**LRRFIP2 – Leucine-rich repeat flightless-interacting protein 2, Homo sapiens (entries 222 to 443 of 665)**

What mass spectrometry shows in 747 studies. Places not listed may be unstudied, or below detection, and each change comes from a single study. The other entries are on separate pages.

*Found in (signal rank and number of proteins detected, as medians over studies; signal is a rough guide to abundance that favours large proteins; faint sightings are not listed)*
- soleus muscle	#2300 of 4700 (2 studies)
- tonsil	#2400 of 5000 (1 study)
- HFE145 cells	#1600 of 2400 (1 study)
- aortic endothelial cells	#3100 of 8600 (1 study)
- synovial membrane	#2800 of 7000 (1 study)
- midbrain organoids	#2700 of 6300 (1 study)
- MDA-MB-231 cells	#2600 of 5700 (21 studies, middle half 1600 to 3000)
- THP-1 macrophages (Homo sapiens with Vaccinia virus)	#2900 of 7200 (1 study)
- KM12SM cells	#2800 of 6700 (1 study)
- iPSC-derived neuronal cells	#3000 of 7600 (1 study)
- Huh7 cells	#3000 of 7500 (8 studies, middle half 2200 to 3300)
- HK-2 cells (Homo sapiens with Severe acute respiratory syndrome coronavirus 2)	#2300 of 4300 (1 study)
- cardiac organoids	#2500 of 5100 (2 studies, 1900 to 3000)
- Jurkat cells	#2900 of 6800 (11 studies, middle half 2300 to 3700)
- SNU-387 cells	#2700 of 6300 (2 studies, 2700 to 2800)
- Mono-Mac-6 cells	#2700 of 6000 (1 study)
- lung endothelial cells	#3200 of 8500 (1 study)
- MRC-5 cells (Homo sapiens with Simian adenovirus Y25 with Severe acute respiratory syndrome coronavirus 2)	#2700 of 5900 (1 study)
- SKM-1 cells	#2700 of 6000 (1 study)
- cardiac endothelial cells	#3200 of 8400 (1 study)
- NT2-D1 cells	#2400 of 4800 (1 study)
- A375 cells	#2700 of 6100 (11 studies, middle half 2000 to 3400)
- SK-BR-3 cells	#2600 of 5700 (2 studies, 1400 to 3900)
- HCC1937 cells	#2200 of 4100 (1 study)
- MM.1S cells	#2900 of 6900 (4 studies, 2700 to 4200)
- A-498 cells	#3000 of 7400 (1 study)
- glioblastoma stem cells	#2100 of 3400 (1 study)
- CD4+ T cells	#3100 of 7700 (2 studies, 1800 to 4400)
- granulosa cells	#2700 of 5700 (1 study)
- entorhinal cortex	#2400 of 4800 (1 study)
- stem cell-derived islets	#2400 of 4700 (1 study)
- lung	#3000 of 7300 (4 studies, 2500 to 5600)
- RD cells	#3100 of 7700 (2 studies, 3000 to 3200)
- monocyte-derived macrophages	#2700 of 5700 (4 studies, 910 to 3700)
- hippocampus	#2500 of 5000 (2 studies, 2400 to 2600)
- prefrontal cortex	#3300 of 8500 (1 study)
- peripheral blood AML blasts	#2600 of 5500 (1 study)
- heart	#2300 of 4200 (3 studies, 1800 to 2500)
- HMC3 cells	#3200 of 8100 (2 studies, 2500 to 4000)
- embryoid bodies	#3000 of 7200 (1 study)
- liver endothelial cells	#3300 of 8400 (1 study)
- H1299 cells	#3100 of 7300 (3 studies, 2700 to 3900)
- THP-1 macrophages	#3000 of 7100 (1 study)
- CD8+ CAR-T cells	#2900 of 6400 (1 study)
- RKO cells	#3000 of 7000 (5 studies, 2800 to 4000)
- pericytes	#2900 of 6500 (1 study)
- HPNE cells	#2500 of 4900 (1 study)
- intestinal organoid monolayers (Homo sapiens with microbial community)	#2900 of 6300 (1 study)
- OCI-Ly1 cells	#3200 of 7900 (1 study)
- SW1463 cells	#3400 of 8600 (1 study)
- SCC13 cells	#2400 of 4400 (1 study)
- H1792 cells	#2000 of 2900 (1 study)
- endothelial colony forming cells	#3300 of 8300 (1 study)
- transplanted colon organoids	#2500 of 4700 (1 study)
- pelvis bone marrow	#2700 of 5500 (1 study)
- TEX cells	#3000 of 6800 (1 study)
- A549 cells (Homo sapiens with Influenza A virus)	#3400 of 8600 (3 studies, 2000 to 3800)
- HEK293T cells (Homo sapiens with Severe acute respiratory syndrome coronavirus 2)	#2700 of 5200 (1 study)
- SK-N-BE(2) cells	#3200 of 7600 (1 study)
- pancreas	#2900 of 6200 (1 study)
- iPSC-derived cardiomyocytes	#2900 of 6200 (5 studies, 1300 to 4800)
- head and neck squamous cell carcinoma tumor	#3500 of 9200 (1 study)
- blood outgrowth endothelial cells	#3400 of 8300 (1 study)
- MFM223 and MDA-MB-231 cells	#3100 of 6900 (1 study)
- enteroids	#3000 of 6300 (1 study)
- trophectoderm stem cells	#2000 of 3000 (1 study)
- femoral artery	#2200 of 3600 (1 study)
- oral squamous cell carcinoma	#2500 of 4600 (1 study)
- KM12 cells	#3000 of 6700 (1 study)
- melanoma	#3200 of 7300 (3 studies, 2900 to 3600)
- brain endothelial cells	#3400 of 8500 (1 study)
- PEO1 cells	#3000 of 6300 (1 study)
- breast tumor	#2500 of 4600 (3 studies, 1900 to 3000)
- astrocytes	#2600 of 4800 (2 studies, 1900 to 3200)
- PL-21 cells	#2800 of 5700 (1 study)
- proximal tubular epithelial cells	#3000 of 6400 (1 study)
- retinal pigment epithelium	#3200 of 7100 (1 study)
- cervical squamous cell carcinoma cells	#3000 of 6300 (1 study)
- iPSC-derived midbrain progenitor cells	#3100 of 6700 (1 study)
- cardiac fibroblasts	#2400 of 3900 (1 study)
- ES-2 cells	#2600 of 4800 (1 study)
- 22Rv1 cells	#2700 of 5200 (5 studies, 1800 to 4100)
- primary hepatocytes	#2800 of 5400 (2 studies, 2400 to 3100)
- HaCaT cells (Homo sapiens with Human alphaherpesvirus 1)	#2900 of 5800 (1 study)
- MDA-MB-231-LM2 cells	#2900 of 5600 (1 study)
- Huh7 cells (Homo sapiens with Severe acute respiratory syndrome coronavirus 2)	#3300 of 7600 (1 study)
- LM2 cells	#3300 of 7400 (1 study)
- PC-3 cells	#3200 of 7200 (6 studies, 1800 to 4200)
- HEK293 Flp-In cells	#3500 of 8400 (1 study)
- 1321N1 cells	#4000 of 11000 (1 study)
- leukemic stem/progenitor cells	#3400 of 7800 (1 study)
- liver	#2800 of 5400 (8 studies, middle half 2700 to 3000)
- SIG-M5 cells	#2900 of 5800 (1 study)
- OCI-AML3 cells	#3000 of 6000 (1 study)
- neural progenitor cells	#3300 of 7300 (3 studies, 830 to 4400)
- tumor pericytes	#2900 of 5600 (1 study)
- Flp-In 293 cells	#3400 of 7700 (1 study)
- GAMG cells	#3300 of 7000 (2 studies, 2600 to 3900)
- trophectoderm-like cells	#3600 of 8600 (1 study)
- iPSC-derived astrocytes	#3200 of 6800 (4 studies, 2900 to 4300)
- SK-MEL-2 cells	#3200 of 6600 (1 study)
- HMEC-1 cells	#2300 of 3300 (1 study)
- hematopoietic stem cells	#2300 of 3500 (1 study)
- 293T cells (Homo sapiens with Severe acute respiratory syndrome coronavirus 2)	#3400 of 7600 (1 study)
- OCI-AML2 cells	#3100 of 6100 (1 study)
- AML cells	#3100 of 6300 (2 studies, 2900 to 3300)
- N/TERT keratinocytes	#2700 of 4700 (1 study)
- HCT116 cells	#3200 of 6700 (17 studies, middle half 2500 to 3400)
- skeletal muscle myotubes	#2300 of 3300 (1 study)
- 143B cells	#2700 of 4500 (1 study)
- 293T cells	#3400 of 7600 (1 study)
- SW480 cells	#3400 of 7400 (6 studies, 2100 to 4400)
- sperm	#3300 of 6800 (2 studies, 2700 to 3800)
- colorectal adenoma	#3100 of 6300 (2 studies, 2700 to 3600)
- DLD-1 cells	#3800 of 8900 (3 studies, 3500 to 4300)
- CA1 region of hippocampus	#2900 of 5300 (1 study)
- Kasumi-1 cells	#3100 of 5900 (1 study)
- HEK293T cells	#3200 of 6400 (22 studies, middle half 2300 to 3600)
- cortical organoids	#2900 of 5400 (2 studies, 2500 to 3400)
- iPSC-derived cortical neurons	#3000 of 5500 (2 studies, 1700 to 4200)
- kidney tubules	#2800 of 5000 (1 study)
- colon mucosa	#2700 of 4600 (2 studies, 2300 to 3100)
- MOLM-13 cells	#3100 of 5800 (3 studies, 1700 to 4200)
- cultured cancer cells	#3700 of 8300 (1 study)
- RPMI-8226 cells	#3200 of 6200 (2 studies, 3100 to 3200)
- articular chondrocytes	#3400 of 7200 (1 study)
- HepG2 cells	#3600 of 8000 (10 studies, middle half 3200 to 3800)
- Hep3B2.1-7 cells	#3300 of 6600 (1 study)
- jejunal mucosa	#3200 of 6400 (1 study)
- hepatocyte spheroids	#2400 of 3700 (1 study)
- Merkel cell carcinoma xenograft tumor (Homo sapiens with Mus musculus)	#4200 of 11000 (1 study)
- 451Lu cells	#2500 of 4000 (1 study)
- monocyte-derived mature dendritic cells (Homo sapiens with Human alphaherpesvirus 1)	#2500 of 3900 (1 study)
- Tig120 fibroblasts	#2400 of 3500 (1 study)
- colon organoids	#3500 of 7500 (1 study)
- left atrium	#3000 of 5300 (1 study)
- craniopharyngioma	#3000 of 5300 (1 study)
- cerebral organoids	#3400 of 7200 (4 studies, 2500 to 4900)
- EOL-1 cells	#3100 of 5900 (1 study)
- KBM-7 cells	#3600 of 7500 (1 study)
- U2OS cells	#3300 of 6700 (11 studies, middle half 2500 to 3900)
- mobilized peripheral blood CD34+ cells	#3700 of 8300 (1 study)
- mature monocyte-derived dendritic cells (Homo sapiens with human herpesvirus 1)	#2500 of 3800 (1 study)
- NCI-H1568 cells	#3500 of 7200 (1 study)
- mature monocyte-derived dendritic cells (Homo sapiens with human herpesvirus 2)	#2500 of 3800 (1 study)
- KYSE-270 cells	#3700 of 8300 (1 study)
- astrocytes (Homo sapiens with Severe acute respiratory syndrome coronavirus 2)	#3100 of 5600 (1 study)
- right atrial appendage	#2600 of 3900 (1 study)
- mature monocyte-derived dendritic cells	#2500 of 3800 (1 study)
- placenta barrier model	#3500 of 7000 (1 study)
- THP-1 cells	#3200 of 6100 (7 studies, 2700 to 4100)
- PSN1 cells	#3900 of 8900 (1 study)
- SH-SY5Y cells	#3600 of 7500 (11 studies, middle half 2900 to 4000)
- Caco-2 cells	#3000 of 5100 (2 studies, 1700 to 4200)
- lentoid bodies	#3900 of 8700 (1 study)
- Mast97 cells	#3900 of 8700 (1 study)
- A549-ACE2 cells	#3100 of 5700 (3 studies, 2800 to 3400)
- cultured breast cell line	#3500 of 6900 (1 study)
- MIA PaCa-2 cells	#3300 of 6100 (7 studies, 2300 to 4900)
- HAP1 cells	#3600 of 7200 (7 studies, 2800 to 4900)
- SNU-423 cells	#3400 of 6600 (1 study)
- iPSC-derived neural cells	#3800 of 8300 (1 study)
- iPSC-derived myoblasts	#3200 of 5700 (1 study)
- lung microvascular endothelial cells	#2800 of 4600 (1 study)
- A549-ACE2 cells (Homo sapiens with Severe acute respiratory syndrome coronavirus 2)	#3200 of 5700 (3 studies, 2200 to 3500)
- RPE1 cells	#2800 of 4600 (3 studies, 1900 to 3100)
- HPAF-II cells	#3000 of 4900 (1 study)
- DU145 cells	#3300 of 6200 (2 studies, 3200 to 3500)
- MCF-7 cells	#3300 of 6100 (18 studies, middle half 1200 to 4000)
- NCI-H2030 cells	#3300 of 6200 (1 study)
- embryonic stem cells	#3800 of 8100 (4 studies, 2800 to 4600)
- T2 cells	#2900 of 4700 (1 study)
- monocyte-derived mature dendritic cells	#2600 of 3900 (1 study)
- NB4 cells	#3300 of 6000 (1 study)
- MAST109 cells	#4000 of 8700 (1 study)
- lung adenocarcinoma cells	#3600 of 7100 (2 studies)
- ERα-CALUX cells	#2900 of 4700 (1 study)
- U-937 cells	#3400 of 6400 (3 studies, 2500 to 4000)
- KM12C cells	#3500 of 6800 (1 study)
- SK-N-SH cells (Homo sapiens with Severe acute respiratory syndrome coronavirus 2)	#2900 of 4600 (1 study)
- OV81.2 cells	#3700 of 7200 (1 study)
- iPSC-derived macrophages	#3500 of 6400 (2 studies, 2500 to 4400)
- SiHa cells (Homo sapiens with Human papillomavirus type 16)	#2700 of 3900 (1 study)
- SUM159PT cells	#3500 of 6400 (3 studies, 3100 to 3800)
- patient-derived tumoroids	#3500 of 6600 (1 study)
- U1 cells (Homo sapiens with Human immunodeficiency virus 1)	#3500 of 6400 (1 study)
- HT-1080 cells	#3900 of 8200 (1 study)
- monocyte-derived mature dendritic cells (Homo sapiens with Human alphaherpesvirus 2)	#2700 of 3900 (1 study)
- MV4-11 cells	#3700 of 7400 (3 studies, 3500 to 4100)
- NIH:OVCAR-3 cells	#3000 of 4900 (1 study)
- VL-17A cells	#3400 of 6100 (1 study)
- astrocytes (Homo sapiens with Human immunodeficiency virus 1 with Severe acute respiratory syndrome coronavirus 2)	#3300 of 5600 (1 study)
- high-grade glioma	#3000 of 4600 (1 study)
- carotid atherosclerotic plaque	#2900 of 4400 (1 study)
- induced neurons	#3900 of 7800 (2 studies, 3200 to 4500)
- AsPC-1 cells	#3200 of 5300 (2 studies, 2800 to 3600)
- SK-MEL-239 cells	#3000 of 4700 (1 study)
- iPSC-derived neurons	#3800 of 7500 (4 studies, 2700 to 4800)
- myotubes	#3100 of 4800 (1 study)
- liver metastasis	#3700 of 7000 (1 study)
- choroid plexus organoids	#3500 of 6300 (1 study)
- A2780 cells	#3800 of 7300 (3 studies, 1500 to 4400)
- skeletal muscle	#2900 of 4100 (2 studies, 2200 to 3500)
- peripheral blood leukemia cells	#3300 of 5600 (2 studies, 2900 to 3800)
- kidney tubulointerstitium	#3700 of 6800 (1 study)
- SW620 cells	#3700 of 6800 (3 studies, 3200 to 4100)
- LS1034 cells	#4000 of 7900 (1 study)
- ML-2 cells	#3400 of 5800 (1 study)
- A549 cells (Homo sapiens with Influenza B virus)	#3300 of 5300 (1 study)
- KM12L4a cells	#3400 of 5600 (1 study)
- jejunal enterocytes	#3500 of 6200 (1 study)
- prostate cancer cells	#4400 of 9600 (1 study)
- colorectal cancer organoids	#3600 of 6300 (2 studies, 3400 to 3800)
- KCNR cells	#4200 of 8700 (1 study)
- PLB-985 cells	#3500 of 5900 (1 study)
- perirhinal cortex	#3200 of 4900 (1 study)
- A1847 cells	#3100 of 4400 (1 study)
- cerebral cortex	#3600 of 6200 (2 studies, 3500 to 3700)
- brain organoids (Homo sapiens with Oropouche virus)	#3300 of 5200 (1 study)
- Huh7 cells (Homo sapiens with MERS coronavirus)	#3800 of 6900 (1 study)
- COR-L24 cells	#4300 of 8500 (1 study)
- HPAC cells	#3600 of 6100 (1 study)